Mus musculus Dusp9, Dual specificity protein phosphatase

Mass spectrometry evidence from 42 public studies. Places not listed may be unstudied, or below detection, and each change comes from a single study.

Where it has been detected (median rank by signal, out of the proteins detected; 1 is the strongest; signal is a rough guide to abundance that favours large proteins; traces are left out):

* ML-1 cells — rank 930 of 7000 (1 study)
* CGR8 cells — rank 1000 of 6000 (1 study)
* pancreatic epithelial cells — rank 1300 of 5400 (1 study)
* spermatogonia — rank 1200 of 4600 (1 study)
* Hepa 1-6 cells — rank 1300 of 4500 (1 study)
* embryo — rank 1600 of 5700 (1 study)
* anterior presomitic mesoderm — rank 1900 of 7500 (1 study)
* LLC cells — rank 1700 of 5500 (1 study)
* somites — rank 2100 of 7500 (1 study)
* embryonic stem cells — rank 1700 of 4900 (11 studies, middle half 1500 to 2200)
* MH22a cells — rank 2000 of 6300 (1 study)
* NIH-3T3 cells — rank 2000 of 5400 (2 studies, 1700 to 2200)
* head — rank 2200 of 5800 (1 study)
* LM3 cells — rank 2200 of 5800 (1 study)
* posterior presomitic mesoderm — rank 2700 of 7400 (1 study)
* embryonic fibroblasts — rank 2600 of 5400 (4 studies, 1600 to 3300)
* testis — rank 3400 of 8900 (2 studies, 2500 to 4300)
* hepatoma cells — rank 4700 of 8600 (1 study)
* kidney — rank 5200 of 8700 (2 studies, 3900 to 6400)
* pluripotent stem cells — rank 4900 of 7000 (1 study)

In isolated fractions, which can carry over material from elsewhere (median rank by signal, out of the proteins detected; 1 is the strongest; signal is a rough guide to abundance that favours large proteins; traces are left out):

* embryonic stem cells, nucleus — rank 780 of 4200 (1 study)
* E0771 LM2 cells, plasma membrane — rank 900 of 3300 (1 study)

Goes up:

* FOXO inhibitor vs none, both under mTOR inhibitor for 5 days [single pre-implantation mouse embryos]: 2.4x (n=4)
* 48 h of epiblast-like cell induction vs untreated [mouse embryonic stem cells (E14TG2a) differentiated towards epiblast-like cells]: 2.3x (n=4)
* 72 h of epiblast-like cell induction vs untreated [mouse embryonic stem cells (E14TG2a) differentiated towards epiblast-like cells]: 2x (n=4)
* serum/LIF steady state vs 2iL ground state [mouse E14Tg2a embryonic stem cells]: 2.2x (n=3)
* epiblast-like stem cells (72 h) vs 2iL ground state [mouse E14Tg2a embryonic stem cells]: 13x (n=3)
* 2iL to serum/LIF for 1 day vs 2iL [mouse E14Tg2a embryonic stem cells]: 1.9x (n=3)
* 2iL to serum/LIF for 3 days vs 2iL [mouse E14Tg2a embryonic stem cells]: 12x (n=3); this study has 2 more such comparisons
* epiblast-like cells (48 h differentiation) vs naive embryonic stem cells, both wild type [epiblast-like cells differentiated for 48 h from mouse J1 embryonic stem cells vs naive mouse J1 embryonic stem cells cultured in 2i/LIF]: 2x (n=3)

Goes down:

* XO vs XX wild type [female 1.8 XX mouse embryonic stem cells]: 4.4x (n=6)
* Klhl13 and Dusp9 heterozygous deletion vs XX wild type [female 1.8 XX mouse embryonic stem cells]: 2.2x (n=6)
* 50 nM rapamycin (40 h) vs DMSO in Ctu1 knockout cells [mouse EPP2 pancreatic cancer cells with doxycycline-induced Cas9]: 1.5x (n=5)
* 50 nM rapamycin (40 h) vs DMSO in Elp3 knockout cells [mouse EPP2 pancreatic cancer cells with doxycycline-induced Cas9]: 1.6x (n=5)
* medium from Atg7 knockout adipocytes vs medium from wild type adipocytes, both on high-fat diet [medium conditioned for 24 h by gonadal white adipose tissue adipocytes from high-fat-diet-fed mice]: 2.2x (n=4)
* Kdm5b knockout pool vs wild type [immortalized adult-derived mouse microglial (IMG) cells]: 1.6x (n=3)
* Stra8-Cre Rnu11 (U11 snRNA) knockout vs control [testes of postnatal day 14 mice]: 1.5x (n=3)

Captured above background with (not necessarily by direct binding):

* BirA*-LSD1 pull-down vs BirA*-NLS, retinoic acid for 24 h [streptavidin pull-downs from mouse embryonic stem cells stably expressing BirA* fusion proteins]: 2.2x (n=4)

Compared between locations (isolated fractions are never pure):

* pDC vs cDC1 [Mus musculus]: quantified only in pDC (n=4)
* pDC vs cDC2 [Mus musculus]: 34x higher (n=4)

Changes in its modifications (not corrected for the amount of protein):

* S424 phosphorylation (Q7TNL7): HBSS starvation (1 h) vs fed DMEM, in ULK1-re-expressing cells [ULK1/ULK2 double knockout mouse embryonic fibroblasts]: 2.1x higher (n=5)
* S424 phosphorylation (Q7TNL7): 72 h of epiblast-like cell induction vs untreated [mouse embryonic stem cells (E14TG2a) differentiated towards epiblast-like cells]: 3.9x higher (n=4)